## Cricetulus griseus I79_009139 (Stress-70 protein, mitochondrial)

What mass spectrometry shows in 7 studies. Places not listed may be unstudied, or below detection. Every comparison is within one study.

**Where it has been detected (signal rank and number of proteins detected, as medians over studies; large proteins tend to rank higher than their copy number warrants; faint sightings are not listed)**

• CHO-K1GS cells — no. 28 of 4700 (1 study)
• CHO-K1 cells — no. 100 of 3000 (5 studies, 55 to 170)
• CHO cells — no. 120 of 1100 (1 study)

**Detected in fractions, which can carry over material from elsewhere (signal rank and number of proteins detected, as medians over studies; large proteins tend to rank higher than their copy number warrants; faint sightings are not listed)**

• CHO cells, subcellular fractions pooled — no. 73 of 4600 (1 study)

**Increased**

• CHO DP-12 cells in fed-batch suspension culture, day 6; concentrated feed (hyperosmolality) vs control medium addition, day 6: 1.6× (n=4)
• CHO DP-12 cells in fed-batch suspension culture, day 8; concentrated feed (hyperosmolality) vs control medium addition, day 8: 1.8× (n=4)